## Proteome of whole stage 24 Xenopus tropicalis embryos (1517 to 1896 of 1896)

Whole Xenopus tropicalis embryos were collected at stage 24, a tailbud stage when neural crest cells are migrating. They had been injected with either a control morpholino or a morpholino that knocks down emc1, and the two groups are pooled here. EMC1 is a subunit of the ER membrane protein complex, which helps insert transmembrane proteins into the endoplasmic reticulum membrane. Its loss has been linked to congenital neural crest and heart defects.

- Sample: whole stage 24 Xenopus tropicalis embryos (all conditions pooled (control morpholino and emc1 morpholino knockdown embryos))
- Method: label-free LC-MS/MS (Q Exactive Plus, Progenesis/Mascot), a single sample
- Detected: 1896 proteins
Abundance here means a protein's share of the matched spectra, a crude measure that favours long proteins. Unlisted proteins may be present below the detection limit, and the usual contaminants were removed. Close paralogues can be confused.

| gene name | protein name | abundance (ppm) |
| --- | --- | --- |
| crkl | V-crk avian sarcoma virus CT10 oncogene homolog-like | 82 |
| csnk2a2 | Casein kinase 2, alpha prime polypeptide | 82 |
| mrps27 | Mitochondrial ribosomal protein S27 | 82 |
| hnrnpa3 | Uncharacterized protein | 82 |
| dnaaf10 | Dynein axonemal assembly factor 10 | 82 |
| tnnt3 | Uncharacterized protein | 82 |
| nolc1 | Nucleolar and coiled-body phosphoprotein 1 | 82 |
| dhrs13 | Uncharacterized protein | 82 |
| atp1b2 | Sodium/potassium-transporting ATPase subunit beta | 82 |
| tcf3 | Transcription factor 3 | 82 |
| F7C2H0 | Uncharacterized protein | 82 |
| rabggta | Rab geranylgeranyltransferase, alpha subunit | 82 |
| adpgk | ADP-dependent glucokinase | 82 |
| ssrp1 | FACT complex subunit SSRP1 | 82 |
| rdh7 | Retinol dehydrogenase 7 | 82 |
| HBA-L4 | Alpha globin larval-4 | 82 |
| zmcm3 | Zygotic DNA replication licensing factor mcm3 | 82 |
| XENTR_v90026003mg | Nucleolar protein 56 | 82 |
| gins3 | Uncharacterized protein | 82 |
| nampt | Uncharacterized protein | 82 |
| cat.2 | Catalase | 82 |
| rab6a | RAB6A, member RAS oncogene family | 82 |
| aldh18a1 | Delta-1-pyrroline-5-carboxylate synthase | 82 |
| mrps5 | Mitochondrial ribosomal protein S5 | 82 |
| xrcc5 | X-ray repair cross-complementing protein 5 | 82 |
| sptlc1 | Serine palmitoyltransferase, long chain base subunit 1 | 71 |
| spcs2 | Signal peptidase complex subunit 2 | 71 |
| XENTR_v90030633mg | Mini-chromosome maintenance complex-binding protein | 71 |
| dek | Uncharacterized protein | 71 |
| nt5c1a | 5'-nucleotidase, cytosolic IA | 71 |
| hmbs | Hydroxymethylbilane synthase | 71 |
| lactb | Lactamase beta | 71 |
| padi2 | Peptidyl arginine deiminase, type II | 71 |
| txndc9 | Thioredoxin domain containing 9 | 71 |
| cdk1 | Cyclin-dependent kinase 1 | 71 |
| vps25 | Vacuolar protein sorting 25 (Yeast) | 71 |
| polr2h | DNA-directed RNA polymerases I, II, and III subunit RPABC3 | 71 |
| LOC100490235 | Probable alpha-ketoglutarate-dependent hypophosphite dioxygenase-like gene a2 [provisional] | 71 |
| pgls | 6-phosphogluconolactonase | 71 |
| aspscr1 | Alveolar soft part sarcoma chromosome region, candidate 1 | 71 |
| lamb1 | Laminin subunit beta 1 | 71 |
| cdh3 | Cadherin 3 | 71 |
| XENTR_v900261521mg | Alpha-2-macroglobulin-like protein 1 | 71 |
| pmpcb | Peptidase (mitochondrial processing) beta | 71 |
| ncapg | Uncharacterized protein | 71 |
| grsf1 | G-rich RNA sequence-binding factor 1 | 71 |
| mcee | MGC89112 protein | 71 |
| paox | Amine oxidase | 71 |
| tmem43 | Transmembrane protein 43 | 71 |
| eml2 | Echinoderm microtubule-associated protein-like 2 | 71 |
| dnajc2 | DnaJ homolog subfamily C member 2 | 71 |
| rfc5 | Uncharacterized protein | 71 |
| cab39 | Calcium-binding protein 39 | 71 |
| mrps30 | Mitochondrial ribosomal protein S30 | 71 |
| ttc37 | Uncharacterized protein | 71 |
| nucb1 | Nucleobindin 1 | 71 |
| hccs | Cytochrome c heme lyase | 71 |
| srsf4 | Serine/arginine-rich-splicing factor 4 | 71 |
| rraga | Uncharacterized protein | 71 |
| casp3 | Uncharacterized protein | 71 |
| tmco1 | Calcium load-activated calcium channel | 71 |
| atp1b1 | Sodium/potassium-transporting ATPase subunit beta | 71 |
| emc8 | COX4 neighbor | 71 |
| colgalt1 | Collagen beta(1-O)galactosyltransferase 1 | 71 |
| hm13 | Histocompatibility (minor) 13 | 71 |
| kdsr | 3-ketodihydrosphingosine reductase | 71 |
| cox7c | Cytochrome c oxidase subunit VIIc | 71 |
| pxmp2 | Uncharacterized protein | 71 |
| rpe | Ribulose-5-phosphate-3-epimerase | 71 |
| rdx | Radixin | 71 |
| tmem70 | Transmembrane protein 70 | 71 |
| F6VES5 | Uncharacterized protein | 71 |
| slc44a2 | Solute carrier family 44 (choline transporter), member 2 | 71 |
| cotl1 | Coactosin-like 1 | 71 |
| ca2 | Ca2 protein | 71 |
| cyb5b | Cytochrome b5 type B (outer mitochondrial membrane) | 71 |
| dazap1 | DAZ-associated protein 1 | 71 |
| mcm5 | DNA replication licensing factor mcm5 | 71 |
| usp39 | Ubiquitin-specific peptidase 39 | 71 |
| atrx | Alpha thalassemia/mental retardation syndrome X-linked | 71 |
| dctd | Deoxycytidylate deaminase | 71 |
| scfd1 | Uncharacterized protein | 71 |
| arih2 | RING-type E3 ubiquitin transferase | 71 |
| lbh | Protein LBH | 71 |
| kdelr1 | ER lumen protein-retaining receptor 1 | 71 |
| ag1 | Anterior gradient protein 1 | 71 |
| gnl3 | Guanine nucleotide-binding protein-like 3 | 71 |
| ube2d1 | Ubiquitin-conjugating enzyme E2 D1 | 71 |
| fdxr | NADPH:adrenodoxin oxidoreductase, mitochondrial | 71 |
| sept2-A | Septin-2A | 71 |
| micu2 | Mitochondrial calcium uptake 2 | 71 |
| slc39a7 | Solute carrier family 39 member 7 | 71 |
| pigt | Phosphatidylinositol glycan anchor biosynthesis class T | 71 |
| dlgap5 | Uncharacterized protein | 71 |
| rnaseh2c | Uncharacterized protein | 71 |
| fech | Ferrochelatase | 71 |
| scpep1 | Carboxypeptidase | 61 |
| tprg1 | Tumor protein p63-regulated 1 | 61 |
| hdac10 | Histone deacetylase | 61 |
| srpra | SRP receptor alpha subunit | 61 |
| itln1 | Uncharacterized protein | 61 |
| dpm3 | Dolichyl-phosphate mannosyltransferase polypeptide 3 | 61 |
| mrpl24 | Mitochondrial ribosomal protein L24 | 61 |
| thoc6 | THO complex 6 | 61 |
| chordc1 | Cysteine and histidine rich domain containing 1 | 61 |
| rab8a | RAB8A, member RAS oncogene family | 61 |
| blmh | Bleomycin hydrolase | 61 |
| ncbp2 | Nuclear cap-binding protein subunit 2 | 61 |
| hsd17b8 | Hydroxysteroid (17-beta) dehydrogenase 8 | 61 |
| dap | Death-associated protein | 61 |
| pcbd1 | 6-pyruvoyl-tetrahydropterin synthase/dimerization cofactor of hepatocyte nuclear factor 1 alpha (TCF1) | 61 |
| sec11a | Signal peptidase complex catalytic subunit SEC11 | 61 |
| tnni1.2 | Troponin I type 1 (Skeletal, slow) | 61 |
| gbe1 | Glucan (1,4-alpha-),-branching enzyme 1 | 61 |
| timm10 | Mitochondrial import inner membrane translocase subunit Tim10 | 61 |
| LOC100216173 | Protein-L-isoaspartate O-methyltransferase | 61 |
| gpa33 | Glycoprotein A33 (transmembrane) | 61 |
| fen1 | Flap endonuclease 1 | 61 |
| XENTR_v900297352mg | Small ribosomal subunit protein mS29 | 61 |
| ublcp1 | Ubiquitin-like domain-containing CTD phosphatase 1 | 61 |
| marc1 | MOSC domain-containing protein 1, mitochondrial-like | 61 |
| lnpk | Endoplasmic reticulum junction formation protein lunapark | 61 |
| dynlrb1 | Dynein light chain roadblock | 61 |
| trmt2a | LOC100145545 protein | 61 |
| capn9 | Calpain 9 | 61 |
| auh | AU RNA-binding protein/enoyl-CoA hydratase | 61 |
| mtx2 | Metaxin 2 | 61 |
| tspan6 | Tetraspanin | 61 |
| crnkl1 | Crooked neck pre-mRNA-splicing factor 1 | 61 |
| spag7 | Sperm-associated antigen 7 | 61 |
| cpne3 | Copine III | 61 |
| bco2 | Carotenoid-cleaving dioxygenase, mitochondrial | 61 |
| zyx | Zyxin | 61 |
| XENTR_v900297261mg | START domain-containing protein 10 | 61 |
| nadk2 | NAD kinase 2, mitochondrial | 61 |
| grhpr.1 | Glyoxylate reductase/hydroxypyruvate reductase, gene 1 | 61 |
| lrrc59 | Leucine-rich repeat-containing protein 59 | 61 |
| ap1g1 | Adaptor-related protein complex 1 gamma 1 subunit | 61 |
| mtrex | Ski2 like RNA helicase 2 | 61 |
| cdc34 | Cell division cycle 34 | 61 |
| nudt2 | Nudix (Nucleoside diphosphate linked moiety X)-type motif 2 | 61 |
| crat.1 | Carnitine O-acetyltransferase, gene 1 | 61 |
| coq7 | 5-demethoxyubiquinone hydroxylase, mitochondrial | 61 |
| arid3a | AT-rich interactive domain-containing protein 3A | 61 |
| tmod3 | Uncharacterized protein | 61 |
| trmt6 | tRNA (adenine(58)-N(1))-methyltransferase non-catalytic subunit TRM6 | 61 |
| ppox | Protoporphyrinogen oxidase | 61 |
| snx1 | Sorting nexin 1 | 61 |
| atp2a3 | Calcium-transporting ATPase | 61 |
| csrp2 | Cysteine and glycine rich protein 2 | 61 |
| slc3a2 | Solute carrier family 3 (amino acid transporter heavy chain), member 2 | 61 |
| parn | Poly(A)-specific ribonuclease | 61 |
| stau1 | Uncharacterized protein | 61 |
| lgalsl | Galectin-related protein | 61 |
| m6pr | Mannose-6-phosphate receptor (cation-dependent) | 61 |
| Kifbp | KIF-binding protein | 61 |
| wdhd1 | WD repeat and HMG-box DNA-binding protein 1 | 61 |
| rfc3 | Replication factor C subunit 3 | 61 |
| tmed2 | Transmembrane emp24 domain trafficking protein 2 | 61 |
| arl2 | ADP ribosylation factor-like GTPase 2 | 61 |
| arih1 | E3 ubiquitin-protein ligase arih1 | 61 |
| XENTR_v90028601mg | Nuclear pore complex protein Nup98-Nup96 | 61 |
| rnps1 | RNA-binding protein with serine-rich domain 1 | 51 |
| F7C851 | Tu translation elongation factor, mitochondrial | 51 |
| mrpl22 | Large ribosomal subunit protein uL22m | 51 |
| pcm1 | Pericentriolar material 1 | 51 |
| exosc6 | Exosome complex component MTR3 | 51 |
| mecr | Enoyl-[acyl-carrier-protein] reductase, mitochondrial | 51 |
| focad | Uncharacterized protein | 51 |
| npl | N-acetylneuraminate lyase | 51 |
| prpf31 | U4/U6 small nuclear ribonucleoprotein Prp31 | 51 |
| nudcd1 | NudC domain-containing protein 1 | 51 |
| twf2 | Twinfilin actin binding protein 2 | 51 |
| XENTR_v90027902mg | Uncharacterized protein | 51 |
| tpm3 | Tropomyosin 3 | 51 |
| bckdhb | Branched chain keto acid dehydrogenase E1, beta polypeptide | 51 |
| lnpep | Leucyl/cystinyl aminopeptidase | 51 |
| LOC100491968 | Complement C3 | 51 |
| sept10 | Septin 10 | 51 |
| gnb3 | Guanine nucleotide binding protein, beta 3 | 51 |
| serpinc1 | MGC89905 protein | 51 |
| gch1 | GTP cyclohydrolase 1 | 51 |
| pin4 | Peptidyl-prolyl cis-trans isomerase NIMA-interacting 4 | 51 |
| XENTR_v90026977mg | NUP160 C-terminal TPR domain-containing protein | 51 |
| F7AE12 | Uncharacterized protein | 51 |
| XENTR_v900264041mg | Ribonucleotide reductase large subunit domain-containing protein | 51 |
| zpr1 | ZPR1 zinc finger | 51 |
| sdr16c5 | Uncharacterized protein | 51 |
| snrpa | Small nuclear ribonucleoprotein polypeptide A | 51 |
| btrc | Beta-transducin repeat-containing E3 ubiquitin protein ligase | 51 |
| purb | Purine-rich element-binding protein B | 51 |
| stx7 | Syntaxin 7 | 51 |
| higd2a | HIG1 hypoxia-inducible domain family member 2A | 51 |
| gak | Uncharacterized protein | 51 |
| kdelc2 | Uncharacterized protein | 51 |
| fermt2 | Fermitin family member 2 | 51 |
| serhl2 | Serine hydrolase-like 2 | 51 |
| ggps1 | Uncharacterized protein | 51 |
| chek2 | Checkpoint kinase 2 | 51 |
| gna11 | Guanine nucleotide-binding protein (G protein), alpha 11 (Gq class) | 51 |
| prpf4 | Pre-mRNA processing factor 4 | 51 |
| mttp.2 | Microsomal triglyceride transfer protein, gene 2 | 51 |
| endod1 | Endonuclease domain-containing 1 | 51 |
| hgs | Uncharacterized protein | 51 |
| aven | Apoptosis, caspase activation inhibitor | 51 |
| nup43 | Nucleoporin 43kDa | 51 |
| baf-l | Barrier-to-autointegration factor-like protein | 51 |
| pura | LOC100135162 protein | 51 |
| mettl1 | tRNA (guanine-N(7)-)-methyltransferase | 51 |
| XENTR_v900274462mg | Gelsolin-like domain-containing protein | 51 |
| XENTR_v900258521mg | Uncharacterized protein | 51 |
| gna14 | Uncharacterized protein | 51 |
| arfgap2 | ADP-ribosylation factor GTPase-activating protein 2 | 51 |
| mrpl45 | Large ribosomal subunit protein mL45 | 51 |
| ube2i | SUMO-conjugating enzyme UBC9 | 51 |
| uba3 | Uba3 protein | 51 |
| tf | Serotransferrin | 51 |
| capn2.2 | Calpain 2, gene2 | 51 |
| nup88 | Nucleoporin 88kDa | 51 |
| yod1 | YOD1 deubiquitinase | 51 |
| smarca4 | Uncharacterized protein | 51 |
| armt1 | Protein-glutamate O-methyltransferase | 51 |
| ckm | Creatine kinase, M-type | 51 |
| atp6v1f | V-type proton ATPase subunit F | 51 |
| nipsnap1 | Nipsnap homolog 1 | 51 |
| gnl1 | G protein nucleolar 1 (putative) | 51 |
| crp.2 | Pentaxin | 51 |
| dnm2 | Dynamin 2 | 51 |
| F7D0H6 | CLPTM1, transmembrane protein | 51 |
| supt5h | Transcription elongation factor SPT5 | 51 |
| ncdn | Neurochondrin | 51 |
| ddx4 | Probable ATP-dependent RNA helicase DDX4 | 51 |
| F6YD87 | Dihydropyrimidinase like 2 | 51 |
| mrps35 | Mitochondrial ribosomal protein S35 | 51 |
| tpmt | Uncharacterized protein | 51 |
| dus3l | tRNA-dihydrouridine(47) synthase | 51 |
| l2hgdh | L-2-hydroxyglutarate dehydrogenase | 51 |
| ocm | LOC100170419 protein | 51 |
| psmg2 | Proteasome assembly chaperone 2 | 51 |
| cisd2 | CDGSH iron-sulfur domain-containing protein 2 | 51 |
| aqr | Aquarius intron-binding spliceosomal factor | 41 |
| rbm25 | Uncharacterized protein | 41 |
| F6XDN6 | Uncharacterized protein | 41 |
| cpox | Coproporphyrinogen oxidase | 41 |
| c16orf62 | Chromosome 16 open reading frame 62 | 41 |
| acsl4 | Acyl-CoA synthetase long-chain family member 4 | 41 |
| cyp4f22 | Cytochrome P450 family 4 subfamily F member 22 | 41 |
| polr2c | Polymerase (RNA) II (DNA directed) polypeptide C, 33kDa | 41 |
| mtor | Mechanistic target of rapamycin kinase | 41 |
| F6SC11 | Uncharacterized protein | 41 |
| LOC100145763 | Putative serine protease K12H4.7 | 41 |
| atl2 | Atlastin GTPase 2 | 41 |
| mrps2 | Uncharacterized protein | 41 |
| mrpl27 | Mitochondrial ribosomal protein L27 | 41 |
| impa2 | Inositol-1-monophosphatase | 41 |
| dctn4 | Dynactin subunit 4 | 41 |
| kyat3 | Kynurenine aminotransferase 3 | 41 |
| cpsf2 | Cleavage and polyadenylation specificity factor subunit 2 | 41 |
| man2c1 | Mannosidase, alpha, class 2C, member 1 | 41 |
| sh3gl1 | SH3-domain GRB2-like 1 | 41 |
| sf1 | Splicing factor 1 | 41 |
| gclm | Glutamate-cysteine ligase, modifier subunit | 41 |
| LOC548651 | Novel protein containing two EF hand domains | 41 |
| pycr1 | Pyrroline-5-carboxylate reductase | 41 |
| smarcd2 | SWI/SNF-related, matrix-associated, actin-dependent regulator of chromatin, subfamily d, member 2 | 41 |
| dao | D-amino-acid oxidase | 41 |
| mrpl42 | 39S ribosomal protein L42, mitochondrial | 41 |
| ndc1 | NDC1 transmembrane nucleoporin | 41 |
| L7N3X9 | Uncharacterized protein | 41 |
| stk26 | Serine/threonine protein kinase 26 | 41 |
| htt | Huntingtin | 41 |
| slc4a11 | Solute carrier family 4 member 11 | 41 |
| mrps10 | Mitochondrial ribosomal protein S10 | 41 |
| plod1 | Procollagen-lysine, 2-oxoglutarate 5-dioxygenase 1 | 41 |
| ccdc22 | Coiled-coil domain-containing protein 22 | 41 |
| tbc1d24.1 | TBC1 domain family member 24 | 41 |
| creld2 | Cysteine-rich with EGF-like domains 2 | 41 |
| fkbp14 | Peptidylprolyl isomerase | 41 |
| bcl2l13 | BCL2-like 13 (apoptosis facilitator) | 41 |
| mrpl19 | Mitochondrial ribosomal protein L19 | 41 |
| pof1b | Premature ovarian failure, 1B | 41 |
| mrpl13 | Mitochondrial ribosomal protein L13 | 41 |
| gna13 | Guanine nucleotide binding protein (G protein), alpha 13 | 41 |
| prmt3 | Protein arginine methyltransferase 3 | 41 |
| pudp | Haloacid dehalogenase-like hydrolase domain containing 1A | 41 |
| mrps12 | Uncharacterized protein | 41 |
| lrrc40 | Leucine-rich repeat-containing protein 40 | 41 |
| mrps7 | LOC100135237 protein | 41 |
| xk81a1 | Uncharacterized protein | 41 |
| hid1 | Uncharacterized protein | 41 |
| nrbp1 | Nuclear receptor binding protein 1 | 41 |
| pola1 | DNA polymerase | 41 |
| mylpf | Uncharacterized protein | 41 |
| pgam2 | Phosphoglycerate mutase | 41 |
| klhl41 | Kelch like family member 41 | 41 |
| mrpl10 | Mitochondrial ribosomal protein L10 | 41 |
| naga | N-acetylgalactosaminidase, alpha- | 41 |
| galk2 | Galactokinase 2 | 41 |
| tnpo3 | Transportin 3 | 41 |
| XENTR_v900294762mg | Adenosine deaminase, RNA-specific | 41 |
| syap1 | Synapse associated protein 1 | 41 |
| XENTR_v900278591mg | Charged multivesicular body protein 5 | 41 |
| rtbdn | Retbindin | 41 |
| LOC100145611 | Pendrin | 41 |
| XENTR_v90029752mg | CBS domain-containing protein | 41 |
| XENTR_v900303441mg | Uncharacterized protein | 41 |
| prrc1 | Protein PRRC1 | 41 |
| cnot9 | CCR4-NOT transcription complex subunit 9 | 41 |
| ric8a | Chaperone Ric-8A | 41 |
| cycs | Cytochrome c, somatic | 41 |
| rpap3 | RNA polymerase II-associated protein 3 | 41 |
| atad1 | Outer mitochondrial transmembrane helix translocase | 41 |
| mrps24 | Mitochondrial ribosomal protein S24 | 31 |
| baz1a | Bromodomain adjacent to zinc finger domain 1A | 31 |
| arid3b | AT-rich interaction domain 3B | 31 |
| dsc3 | Uncharacterized protein | 31 |
| cdc5l | Cell division cycle 5 like | 31 |
| tyw1 | tRNA-yW synthesizing protein 1 homolog | 31 |
| tbcc | Tubulin folding cofactor C | 31 |
| ppm1e | Protein phosphatase, Mg2+/Mn2+-dependent 1E | 31 |
| ubr7 | Ubiquitin protein ligase E3 component n-recognin 7 (putative) | 31 |
| LOC496737 | Pentaxin | 31 |
| ccdc43 | Uncharacterized protein | 31 |
| cd38 | Uncharacterized protein | 31 |
| pacsin2 | Protein kinase C and casein kinase substrate in neurons 2 | 31 |
| map2k4 | Mitogen-activated protein kinase kinase 4 | 31 |
| hars | Histidyl-tRNA synthetase | 31 |
| rwdd1 | RWD domain containing | 31 |
| eif4ebp2 | Eukaryotic translation initiation factor 4E-binding protein 2 | 31 |
| eps15 | Uncharacterized protein | 31 |
| cd2bp2 | CAP-GLY domain containing linker protein family, member 4 | 31 |
| tsnax | Translin-associated factor X | 31 |
| pola2 | DNA polymerase alpha subunit B | 31 |
| rab5a | RAB5A, member RAS oncogene family | 31 |
| ehhadh | Enoyl-CoA hydratase and 3-hydroxyacyl CoA dehydrogenase | 31 |
| ipo11 | Uncharacterized protein | 31 |
| F7DSZ3 | AFG3 like matrix AAA peptidase subunit 2 | 31 |
| rcn1 | Uncharacterized protein | 31 |
| ap2a1 | AP-2 complex subunit alpha-1 | 31 |
| adprhl2 | Poly(ADP-ribose) glycohydrolase ARH3 | 31 |
| ncstn | Nicastrin | 31 |
| cd2ap | CD2-associated protein | 31 |
| ddah2 | Dimethylarginine dimethylaminohydrolase 2 | 31 |
| F7C8M5 | Uncharacterized protein | 31 |
| c5 | Complement component 5 | 31 |
| XENTR_v90026010mg | PLOD1-3-like GT domain-containing protein | 31 |
| loc100127794 | Uncharacterized LOC100127794 | 31 |
| srsf7 | Uncharacterized protein | 31 |
| lamc1 | Laminin subunit gamma-1 | 31 |
| cnot1 | CCR4-NOT transcription complex subunit 1 | 31 |
| micu1 | Calcium uptake protein 1, mitochondrial | 31 |
| memo1 | Protein MEMO1 | 31 |
| cttn | Cortactin | 31 |
| gemin2 | Uncharacterized protein | 31 |
| LOC100488176 | UDP-glucuronosyltransferase | 31 |
| gga1 | Golgi-associated, gamma adaptin ear containing, ARF binding protein 1 | 31 |
| oplah | Uncharacterized protein | 31 |
| setd3 | Histone-lysine N-methyltransferase | 31 |
| mpo | Myeloperoxidase | 31 |
| thoc2 | THO complex 2 | 31 |
| col4a3bp | Collagen type IV alpha-3-binding protein | 31 |
| ncoa5 | Nuclear receptor coactivator 5 | 31 |
| fam210a | Protein FAM210A | 31 |
| chd8 | Chromodomain-helicase-DNA-binding protein 8 | 31 |
| gmppb | Mannose-1-phosphate guanylyltransferase catalytic subunit beta | 31 |
| pip4k2c | Phosphatidylinositol 5-phosphate 4-kinase type-2 gamma | 31 |
| chchd4 | Mitochondrial intermembrane space import and assembly protein 40 | 31 |
| XENTR_v900289461mg | Major vault protein | 31 |
| XENTR_v90027979mg | Uncharacterized protein | 31 |
| XENTR_v90027725mg | Uncharacterized protein | 31 |
| XENTR_v90027520mg | MSP domain-containing protein | 31 |
| pnpo | LOC100144978 protein | 31 |
| rabif | LOC100145053 protein | 31 |
| dbn1 | Drebrin 1 | 31 |
| gins1 | DNA replication complex GINS protein PSF1 | 31 |
| srrt | Serrate RNA effector molecule homolog | 31 |
| wdr26 | WD repeat-containing protein 26 | 31 |
| rps6ka1 | Ribosomal protein S6 kinase | 31 |
| nme3 | Uncharacterized protein | 31 |
| ethe1 | Ethylmalonic encephalopathy 1 | 31 |